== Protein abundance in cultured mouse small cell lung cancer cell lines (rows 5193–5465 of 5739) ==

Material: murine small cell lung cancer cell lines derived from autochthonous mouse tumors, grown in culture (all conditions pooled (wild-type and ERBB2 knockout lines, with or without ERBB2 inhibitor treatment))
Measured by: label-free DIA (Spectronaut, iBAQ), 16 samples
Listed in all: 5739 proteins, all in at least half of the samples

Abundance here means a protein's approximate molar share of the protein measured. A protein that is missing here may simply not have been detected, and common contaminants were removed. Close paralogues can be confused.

5193. Samd1, Sterile alpha motif domain-containing protein 1 — 0.89 ppm, seen in 15 of 16
5194. Clk3, Dual specificity protein kinase CLK3 — 0.88 ppm, seen in 14 of 16
5195. Ireb2, Iron-responsive element-binding protein 2 — 0.88 ppm
5196. Fancd2, Fanconi anemia group D2 protein homolog — 0.88 ppm
5197. Ece1, Endothelin-converting enzyme 1 — 0.88 ppm
5198. Frem1, FRAS1-related extracellular matrix protein 1 — 0.88 ppm
5199. Mtmr7, Phosphatidylinositol-3-phosphate phosphatase MTMR7 — 0.88 ppm, seen in 12 of 16
5200. Itgb3, Integrin beta-3 — 0.88 ppm, seen in 13 of 16
5201. Slc44a1, Choline transporter-like protein 1 — 0.87 ppm
5202. Nfx1, Transcriptional repressor NF-X1 — 0.87 ppm
5203. Cnot6, CCR4-NOT transcription complex subunit 6 — 0.87 ppm, seen in 11 of 16
5204. Usp38, Ubiquitin carboxyl-terminal hydrolase 38 — 0.87 ppm, seen in 15 of 16
5205. Znf48, Zinc finger protein 48 — 0.87 ppm
5206. Tbck, TBC domain-containing protein kinase-like protein — 0.87 ppm
5207. B4gat1, Beta-1,4-glucuronyltransferase 1 — 0.87 ppm
5208. Myzap, Myocardial zonula adherens protein — 0.87 ppm, seen in 12 of 16
5209. Vps13c, Intermembrane lipid transfer protein VPS13C — 0.86 ppm
5210. Lpin3, Phosphatidate phosphatase LPIN3 — 0.86 ppm, seen in 14 of 16
5211. Crlf1, Cytokine receptor-like factor 1 — 0.86 ppm, seen in 14 of 16
5212. Tpst2, Protein-tyrosine sulfotransferase 2 — 0.85 ppm, seen in 15 of 16
5213. Dtd1, D-aminoacyl-tRNA deacylase 1 — 0.85 ppm
5214. Gtse1, G2 and S phase-expressed protein 1 — 0.85 ppm, seen in 14 of 16
5215. Dph1, 2-(3-amino-3-carboxypropyl)histidine synthase subunit 1 — 0.85 ppm
5216. Mthfsd, Methenyltetrahydrofolate synthase domain-containing protein — 0.85 ppm
5217. Gpsm2, G-protein-signaling modulator 2 — 0.85 ppm, seen in 12 of 16
5218. Map2k7, Dual specificity mitogen-activated protein kinase kinase 7 — 0.85 ppm
5219. Fmnl3, Formin-like protein 3 — 0.84 ppm, seen in 15 of 16
5220. Atg2a, Autophagy-related protein 2 homolog A — 0.84 ppm
5221. Fmnl2, Formin-like protein 2 — 0.84 ppm
5222. Ccdc88a, Girdin — 0.84 ppm
5223. L3hypdh, Trans-L-3-hydroxyproline dehydratase — 0.84 ppm, seen in 14 of 16
5224. Polr3e, DNA-directed RNA polymerase III subunit RPC5 — 0.84 ppm
5225. Dis3l, DIS3-like exonuclease 1 — 0.83 ppm
5226. Sacs, Sacsin — 0.83 ppm
5227. Efnb1, Ephrin-B1 — 0.82 ppm, seen in 13 of 16
5228. Hexa, Beta-hexosaminidase subunit alpha — 0.82 ppm, seen in 14 of 16
5229. Aars2, Alanine--tRNA ligase, mitochondrial — 0.81 ppm
5230. Mink1, Misshapen-like kinase 1 — 0.8 ppm
5231. Mfn2, Mitofusin-2 — 0.8 ppm
5232. Thap12, 52 kDa repressor of the inhibitor of the protein kinase — 0.79 ppm
5233. Moxd1, DBH-like monooxygenase protein 1 — 0.79 ppm, seen in 12 of 16
5234. Hdac4, Histone deacetylase 4 — 0.79 ppm
5235. Pald1, Paladin — 0.79 ppm
5236. Bcl7c, B-cell CLL/lymphoma 7 protein family member C — 0.79 ppm, seen in 12 of 16
5237. Gpr89, Golgi pH regulator — 0.79 ppm, seen in 12 of 16
5238. Etnk1, Ethanolamine kinase 1 — 0.78 ppm
5239. Enpp1, Ectonucleotide pyrophosphatase/phosphodiesterase family member 1 — 0.78 ppm, seen in 15 of 16
5240. Cln3, Battenin — 0.78 ppm
5241. Adcy3, Adenylate cyclase type 3 — 0.78 ppm
5242. Ccdc9b, Coiled-coil domain-containing protein 9B — 0.78 ppm, seen in 12 of 16
5243. Insr, Insulin receptor — 0.78 ppm
5244. Ppp2r5b, Serine/threonine-protein phosphatase 2A 56 kDa regulatory subunit beta isoform — 0.78 ppm, seen in 12 of 16
5245. Rabgap1l, Rab GTPase-activating protein 1-like — 0.78 ppm
5246. Jmjd1c, Probable JmjC domain-containing histone demethylation protein 2C — 0.77 ppm
5247. Syne3, Nesprin-3 — 0.77 ppm
5248. Acox2, Peroxisomal acyl-coenzyme A oxidase 2 — 0.77 ppm, seen in 14 of 16
5249. Dxo, Decapping and exoribonuclease protein — 0.77 ppm
5250. Usp53, Ubiquitin carboxyl-terminal hydrolase 53 — 0.77 ppm
5251. Crebbp, Histone lysine acetyltransferase CREBBP — 0.77 ppm
5252. Stxbp5, Syntaxin-binding protein 5 — 0.77 ppm
5253. Orc6, Origin recognition complex subunit 6 — 0.77 ppm, seen in 10 of 16
5254. Tgfbr2, TGF-beta receptor type-2 — 0.77 ppm, seen in 13 of 16
5255. Spg7, Mitochondrial inner membrane m-AAA protease component paraplegin — 0.76 ppm, seen in 14 of 16
5256. Zscan21, Zinc finger and SCAN domain-containing protein 21 — 0.76 ppm
5257. Ncoa3, Nuclear receptor coactivator 3 — 0.76 ppm
5258. Cacnb3, Voltage-dependent L-type calcium channel subunit beta-3 — 0.76 ppm, seen in 15 of 16
5259. Smg1, Serine/threonine-protein kinase SMG1 — 0.76 ppm
5260. Lamb2, Laminin subunit beta-2 — 0.76 ppm, seen in 15 of 16
5261. Vav3, Guanine nucleotide exchange factor VAV3 — 0.76 ppm, seen in 13 of 16
5262. Alg14, UDP-N-acetylglucosamine transferase subunit ALG14 — 0.75 ppm, seen in 10 of 16
5263. Abhd16a, Phosphatidylserine lipase ABHD16A — 0.75 ppm
5264. Stap2, Signal-transducing adaptor protein 2 — 0.75 ppm, seen in 14 of 16
5265. R3hcc1, R3H and coiled-coil domain-containing protein 1 — 0.75 ppm
5266. Use1, Vesicle transport protein USE1 — 0.75 ppm, seen in 15 of 16
5267. Tnrc6b, Trinucleotide repeat-containing gene 6B protein — 0.75 ppm
5268. Calcoco1, Calcium-binding and coiled-coil domain-containing protein 1 — 0.74 ppm, seen in 14 of 16
5269. Lpcat3, Lysophospholipid acyltransferase 5 — 0.74 ppm
5270. Mios, GATOR2 complex protein MIOS — 0.74 ppm
5271. Cdk5rap2, CDK5 regulatory subunit-associated protein 2 — 0.74 ppm
5272. Cdh13, Cadherin-13 — 0.74 ppm, seen in 15 of 16
5273. Brd9, Bromodomain-containing protein 9 — 0.73 ppm
5274. Sh3bp1, SH3 domain-binding protein 1 — 0.73 ppm, seen in 15 of 16
5275. Smg6, Telomerase-binding protein EST1A — 0.73 ppm
5276. Map2, Microtubule-associated protein 2 — 0.73 ppm
5277. Trafd1, TRAF-type zinc finger domain-containing protein 1 — 0.73 ppm
5278. Pomk, Protein O-mannose kinase — 0.72 ppm, seen in 15 of 16
5279. Ralgapa1, Ral GTPase-activating protein subunit alpha-1 — 0.72 ppm
5280. Pde4d, 3',5'-cyclic-AMP phosphodiesterase 4D — 0.72 ppm
5281. Cyth1, Cytohesin-1 — 0.72 ppm
5282. Cd14, Monocyte differentiation antigen CD14 — 0.72 ppm, seen in 10 of 16
5283. Urb1, Nucleolar pre-ribosomal-associated protein 1 — 0.72 ppm
5284. Hltf, Helicase-like transcription factor — 0.72 ppm
5285. Fv1, Friend virus susceptibility protein 1 — 0.71 ppm, seen in 15 of 16
5286. Nudt22, Uridine diphosphate glucose pyrophosphatase NUDT22 — 0.71 ppm, seen in 14 of 16
5287. Mmtag2, Multiple myeloma tumor-associated protein 2 homolog — 0.71 ppm, seen in 12 of 16
5288. Ckap2l, Cytoskeleton-associated protein 2-like — 0.71 ppm, seen in 15 of 16
5289. Abcd4, Lysosomal cobalamin transporter ABCD4 — 0.71 ppm, seen in 11 of 16
5290. Osbpl1a, Oxysterol-binding protein-related protein 1 — 0.71 ppm
5291. Actr5, Actin-related protein 5 — 0.7 ppm, seen in 14 of 16
5292. Mapk9, Mitogen-activated protein kinase 9 — 0.7 ppm, seen in 15 of 16
5293. Nup42, Nucleoporin NUP42 — 0.7 ppm, seen in 14 of 16
5294. Ddx28, Probable ATP-dependent RNA helicase DDX28 — 0.7 ppm
5295. Angel2, Protein angel homolog 2 — 0.69 ppm
5296. Ptcd1, Pentatricopeptide repeat-containing protein 1, mitochondrial — 0.69 ppm
5297. Smg7, Nonsense-mediated mRNA decay factor SMG7 — 0.69 ppm
5298. Cdk12, Cyclin-dependent kinase 12 — 0.69 ppm
5299. Ripk4, Receptor-interacting serine/threonine-protein kinase 4 — 0.69 ppm, seen in 13 of 16
5300. Pank2, Pantothenate kinase 2, mitochondrial — 0.68 ppm
5301. Abcb8, Mitochondrial potassium channel ATP-binding subunit — 0.68 ppm, seen in 13 of 16
5302. Tasor, Protein TASOR — 0.68 ppm
5303. Oxsm, 3-oxoacyl-[acyl-carrier-protein] synthase, mitochondrial — 0.68 ppm, seen in 15 of 16
5304. B4galt1, Beta-1,4-galactosyltransferase 1 — 0.68 ppm
5305. Brat1, Integrator complex assembly factor BRAT1 — 0.67 ppm
5306. Rad54l2, Helicase ARIP4 — 0.67 ppm, seen in 13 of 16
5307. Slc44a4, Choline transporter-like protein 4 — 0.67 ppm, seen in 12 of 16
5308. B9d1, B9 domain-containing protein 1 — 0.67 ppm, seen in 11 of 16
5309. Ttc17, Tetratricopeptide repeat protein 17 — 0.67 ppm
5310. Ltbp1, Latent-transforming growth factor beta-binding protein 1 — 0.67 ppm, seen in 14 of 16
5311. Ifit1, Antiviral innate immune response effector IFIT1 — 0.67 ppm, seen in 12 of 16
5312. Gtf2h4, General transcription factor IIH subunit 4 — 0.66 ppm, seen in 15 of 16
5313. Mtmr3, Phosphatidylinositol-3,5-bisphosphate 3-phosphatase MTMR3 — 0.66 ppm
5314. Tbc1d4, TBC1 domain family member 4 — 0.66 ppm
5315. rp9, Retinitis pigmentosa 9 protein homolog — 0.66 ppm, seen in 11 of 16
5316. Shprh, E3 ubiquitin-protein ligase SHPRH — 0.66 ppm
5317. Chml, Rab proteins geranylgeranyltransferase component A 2 — 0.66 ppm, seen in 13 of 16
5318. Spast, Spastin — 0.65 ppm
5319. Kbtbd2, Kelch repeat and BTB domain-containing protein 2 — 0.65 ppm
5320. Gtpbp6, Putative GTP-binding protein 6 — 0.65 ppm, seen in 15 of 16
5321. Frmd4a, FERM domain-containing protein 4A — 0.65 ppm
5322. Rpusd3, Mitochondrial mRNA pseudouridine synthase Rpusd3 — 0.65 ppm
5323. Hsdl2, Hydroxysteroid dehydrogenase-like protein 2 — 0.65 ppm
5324. Lipe, Hormone-sensitive lipase — 0.65 ppm, seen in 14 of 16
5325. Ttc39b, Tetratricopeptide repeat protein 39B — 0.64 ppm, seen in 15 of 16
5326. Ccdc91, Coiled-coil domain-containing protein 91 — 0.64 ppm, seen in 14 of 16
5327. L1cam, Neural cell adhesion molecule L1 — 0.64 ppm, seen in 11 of 16
5328. Ldlrap1, Low density lipoprotein receptor adapter protein 1 — 0.64 ppm
5329. Atp9b, Probable phospholipid-transporting ATPase IIB — 0.64 ppm, seen in 15 of 16
5330. Ephb2, Ephrin type-B receptor 2 — 0.63 ppm, seen in 13 of 16
5331. Q80WR5, UPF0688 protein C1orf174 homolog — 0.63 ppm, seen in 13 of 16
5332. Dync2h1, Cytoplasmic dynein 2 heavy chain 1 — 0.63 ppm
5333. Zmiz1, Zinc finger MIZ domain-containing protein 1 — 0.63 ppm, seen in 15 of 16
5334. Fam83g, Protein FAM83G — 0.63 ppm
5335. Adat3, Probable inactive tRNA-specific adenosine deaminase-like protein 3 — 0.63 ppm
5336. Tmem102, Transmembrane protein 102 — 0.63 ppm, seen in 12 of 16
5337. Fibp, Acidic fibroblast growth factor intracellular-binding protein — 0.62 ppm, seen in 11 of 16
5338. Lamb3, Laminin subunit beta-3 — 0.62 ppm, seen in 12 of 16
5339. Bud13, BUD13 homolog — 0.62 ppm
5340. Tnks, Poly [ADP-ribose] polymerase tankyrase-1 — 0.62 ppm, seen in 15 of 16
5341. Rufy2, RUN and FYVE domain-containing protein 2 — 0.62 ppm, seen in 15 of 16
5342. Ripor2, Rho family-interacting cell polarization regulator 2 — 0.62 ppm, seen in 15 of 16
5343. Mpg, DNA-3-methyladenine glycosylase — 0.61 ppm, seen in 13 of 16
5344. Evi5, Ecotropic viral integration site 5 protein — 0.61 ppm
5345. Chl1, Neural cell adhesion molecule L1-like protein — 0.61 ppm, seen in 14 of 16
5346. Ap1g2, AP-1 complex subunit gamma-like 2 — 0.61 ppm
5347. Nfkbia, NF-kappa-B inhibitor alpha — 0.61 ppm, seen in 14 of 16
5348. Ap4e1, AP-4 complex subunit epsilon-1 — 0.61 ppm
5349. Slc26a1, Sulfate anion transporter 1 — 0.6 ppm, seen in 8 of 16
5350. Znf687, Zinc finger protein 687 — 0.6 ppm, seen in 14 of 16
5351. Ggnbp2, Gametogenetin-binding protein 2 — 0.6 ppm, seen in 15 of 16
5352. Rab3d, Ras-related protein Rab-3D — 0.6 ppm, seen in 12 of 16
5353. Rptor, Regulatory-associated protein of mTOR — 0.6 ppm
5354. Mtnd5, NADH-ubiquinone oxidoreductase chain 5 — 0.6 ppm, seen in 14 of 16
5355. Haspin, Serine/threonine-protein kinase haspin — 0.6 ppm, seen in 12 of 16
5356. Rab43, Ras-related protein Rab-43 — 0.6 ppm, seen in 14 of 16
5357. Ehbp1, EH domain-binding protein 1 — 0.59 ppm, seen in 12 of 16
5358. Entpd2, Ectonucleoside triphosphate diphosphohydrolase 2 — 0.59 ppm, seen in 10 of 16
5359. Timeless, Protein timeless homolog — 0.59 ppm
5360. Dnm1, Dynamin-1 — 0.58 ppm, seen in 11 of 16
5361. Ttc19, Tetratricopeptide repeat protein 19, mitochondrial — 0.58 ppm, seen in 14 of 16
5362. Tnk2, Activated CDC42 kinase 1 — 0.57 ppm
5363. Lamc2, Laminin subunit gamma-2 — 0.57 ppm
5364. Gpatch4, G patch domain-containing protein 4 — 0.57 ppm, seen in 15 of 16
5365. Wdr81, WD repeat-containing protein 81 — 0.57 ppm
5366. Prkdc, DNA-dependent protein kinase catalytic subunit — 0.56 ppm
5367. Nrde2, Nuclear exosome regulator NRDE2 — 0.56 ppm
5368. Ddb2, DNA damage-binding protein 2 — 0.56 ppm, seen in 11 of 16
5369. Bsdc1, BSD domain-containing protein 1 — 0.55 ppm, seen in 14 of 16
5370. Polr3b, DNA-directed RNA polymerase III subunit RPC2 — 0.55 ppm
5371. Usp40, Ubiquitin carboxyl-terminal hydrolase 40 — 0.55 ppm
5372. Atp11b, Phospholipid-transporting ATPase IF — 0.55 ppm
5373. Stxbp4, Syntaxin-binding protein 4 — 0.55 ppm, seen in 9 of 16
5374. Pitpnm3, Membrane-associated phosphatidylinositol transfer protein 3 — 0.55 ppm
5375. Ccdc68, Coiled-coil domain-containing protein 68 — 0.55 ppm, seen in 9 of 16
5376. Mtcl1, Microtubule cross-linking factor 1 — 0.55 ppm
5377. Slc39a10, Zinc transporter ZIP10 — 0.54 ppm, seen in 11 of 16
5378. Pask, PAS domain-containing serine/threonine-protein kinase — 0.54 ppm
5379. Epg5, Ectopic P granules protein 5 homolog — 0.54 ppm
5380. Clybl, Citramalyl-CoA lyase, mitochondrial — 0.54 ppm, seen in 9 of 16
5381. Trmt44, Probable tRNA (uracil-O(2)-)-methyltransferase — 0.54 ppm
5382. Znf148, Zinc finger protein 148 — 0.54 ppm
5383. Ankrd11, Ankyrin repeat domain-containing protein 11 — 0.54 ppm
5384. Inpp5k, Inositol polyphosphate 5-phosphatase K — 0.54 ppm, seen in 13 of 16
5385. Exoc6, Exocyst complex component 6 — 0.53 ppm, seen in 15 of 16
5386. Gramd4, GRAM domain-containing protein 4 — 0.53 ppm, seen in 15 of 16
5387. Vav2, Guanine nucleotide exchange factor VAV2 — 0.53 ppm
5388. Ankrd10, Ankyrin repeat domain-containing protein 10 — 0.53 ppm, seen in 10 of 16
5389. Trpc4ap, Short transient receptor potential channel 4-associated protein — 0.53 ppm
5390. Tube1, Tubulin epsilon chain — 0.52 ppm, seen in 11 of 16
5391. Nckipsd, NCK-interacting protein with SH3 domain — 0.52 ppm
5392. Helz2, 3'-5' exoribonuclease HELZ2 — 0.52 ppm
5393. Tmem131, Transmembrane protein 131 — 0.52 ppm
5394. Cpa4, Carboxypeptidase A4 — 0.52 ppm, seen in 8 of 16
5395. Grm1, Metabotropic glutamate receptor 1 — 0.51 ppm
5396. Morc4, MORC family CW-type zinc finger protein 4 — 0.51 ppm, seen in 13 of 16
5397. Epb41, Protein 4.1 — 0.51 ppm, seen in 10 of 16
5398. Crybg3, Beta/gamma crystallin domain-containing protein 3 — 0.51 ppm, seen in 15 of 16
5399. Pld2, Phospholipase D2 — 0.51 ppm
5400. Mcrs1, Microspherule protein 1 — 0.51 ppm, seen in 12 of 16
5401. Kat5, Histone acetyltransferase KAT5 — 0.5 ppm, seen in 13 of 16
5402. Akap13, A-kinase anchor protein 13 — 0.5 ppm
5403. Ric1, Guanine nucleotide exchange factor subunit RIC1 — 0.5 ppm
5404. Mlycd, Malonyl-CoA decarboxylase, mitochondrial — 0.5 ppm, seen in 14 of 16
5405. Mpdz, Multiple PDZ domain protein — 0.49 ppm
5406. Meis2, Homeobox protein Meis2 — 0.49 ppm, seen in 10 of 16
5407. Cox11, Cytochrome c oxidase assembly protein COX11, mitochondrial — 0.49 ppm, seen in 13 of 16
5408. Coil, Coilin — 0.49 ppm, seen in 14 of 16
5409. Taf6l, TAF6-like RNA polymerase II p300/CBP-associated factor-associated factor 65 kDa subunit 6L — 0.48 ppm, seen in 13 of 16
5410. Tnip1, TNFAIP3-interacting protein 1 — 0.48 ppm, seen in 14 of 16
5411. Med6, Mediator of RNA polymerase II transcription subunit 6 — 0.48 ppm
5412. Pxk, PX domain-containing protein kinase-like protein — 0.48 ppm, seen in 14 of 16
5413. Trappc9, Trafficking protein particle complex subunit 9 — 0.48 ppm, seen in 15 of 16
5414. Pank4, 4'-phosphopantetheine phosphatase — 0.48 ppm
5415. Dock5, Dedicator of cytokinesis protein 5 — 0.48 ppm
5416. Pdss2, All trans-polyprenyl-diphosphate synthase PDSS2 — 0.47 ppm
5417. Btbd9, BTB/POZ domain-containing protein 9 — 0.47 ppm
5418. Atg16l1, Autophagy-related protein 16-1 — 0.47 ppm, seen in 14 of 16
5419. Hmcn2, Hemicentin-2 — 0.47 ppm
5420. Notch2, Neurogenic locus notch homolog protein 2 — 0.47 ppm
5421. Malsu1, Mitochondrial assembly of ribosomal large subunit protein 1 — 0.47 ppm, seen in 11 of 16
5422. Atxn1l, Ataxin-1-like — 0.47 ppm, seen in 15 of 16
5423. Adck1, AarF domain-containing protein kinase 1 — 0.47 ppm, seen in 13 of 16
5424. Chd2, Chromodomain-helicase-DNA-binding protein 2 — 0.47 ppm
5425. Apex2, DNA-(apurinic or apyrimidinic site) endonuclease 2 — 0.46 ppm, seen in 14 of 16
5426. Rmdn1, Regulator of microtubule dynamics protein 1 — 0.46 ppm
5427. Hid1, Protein HID1 — 0.46 ppm
5428. Gba2, Non-lysosomal glucosylceramidase — 0.46 ppm
5429. Mef2d, Myocyte-specific enhancer factor 2D — 0.46 ppm
5430. Pcnx3, Pecanex-like protein 3 — 0.46 ppm, seen in 12 of 16
5431. Armc9, LisH domain-containing protein ARMC9 — 0.46 ppm
5432. B4galt7, Beta-1,4-galactosyltransferase 7 — 0.45 ppm
5433. Kif18b, Kinesin-like protein KIF18B — 0.45 ppm, seen in 15 of 16
5434. Eloa, Elongin-A — 0.45 ppm, seen in 14 of 16
5435. Lmtk2, Serine/threonine-protein kinase LMTK2 — 0.45 ppm
5436. Zfp809, Zinc finger protein 809 — 0.45 ppm, seen in 12 of 16
5437. Slc11a2, Natural resistance-associated macrophage protein 2 — 0.45 ppm, seen in 15 of 16
5438. Prmt9, Protein arginine N-methyltransferase 9 — 0.45 ppm, seen in 11 of 16
5439. Polr3f, DNA-directed RNA polymerase III subunit RPC6 — 0.45 ppm, seen in 13 of 16
5440. Ercc4, DNA repair endonuclease XPF — 0.45 ppm
5441. Polr3d, DNA-directed RNA polymerase III subunit RPC4 — 0.44 ppm, seen in 14 of 16
5442. Tmem259, Membralin — 0.44 ppm, seen in 15 of 16
5443. Zfp62, Zinc finger protein 62 — 0.44 ppm, seen in 15 of 16
5444. Cobl, Protein cordon-bleu — 0.44 ppm, seen in 15 of 16
5445. Atp7a, Copper-transporting ATPase 1 — 0.44 ppm, seen in 14 of 16
5446. Frmd4b, FERM domain-containing protein 4B — 0.44 ppm, seen in 13 of 16
5447. Dennd2b, DENN domain-containing protein 2B — 0.44 ppm, seen in 12 of 16
5448. Twnk, Twinkle mtDNA helicase — 0.44 ppm
5449. Timm21, Mitochondrial import inner membrane translocase subunit Tim21 — 0.43 ppm, seen in 10 of 16
5450. Fer, Tyrosine-protein kinase Fer — 0.43 ppm
5451. Katna1, Katanin p60 ATPase-containing subunit A1 — 0.43 ppm, seen in 10 of 16
5452. Mtmr6, Phosphatidylinositol-3,5-bisphosphate 3-phosphatase MTMR6 — 0.43 ppm, seen in 15 of 16
5453. Timmdc1, Complex I assembly factor TIMMDC1, mitochondrial — 0.43 ppm, seen in 11 of 16
5454. Add2, Beta-adducin — 0.43 ppm, seen in 8 of 16
5455. Xiap, E3 ubiquitin-protein ligase XIAP — 0.42 ppm, seen in 14 of 16
5456. Pfkfb2, 6-phosphofructo-2-kinase/fructose-2,6-bisphosphatase 2 — 0.42 ppm, seen in 11 of 16
5457. Mettl9, Protein-L-histidine N-pros-methyltransferase — 0.42 ppm, seen in 12 of 16
5458. Stk10, Serine/threonine-protein kinase 10 — 0.42 ppm, seen in 9 of 16
5459. Usp34, Ubiquitin carboxyl-terminal hydrolase 34 — 0.42 ppm
5460. Cic, Protein capicua homolog — 0.42 ppm
5461. Sos1, Son of sevenless homolog 1 — 0.42 ppm
5462. Q3TEI4, Uncharacterized protein C15orf39 homolog — 0.42 ppm
5463. Senp7, Sentrin-specific protease 7 — 0.41 ppm
5464. Hook1, Protein Hook homolog 1 — 0.41 ppm, seen in 12 of 16
5465. Pank1, Pantothenate kinase 1 — 0.41 ppm, seen in 13 of 16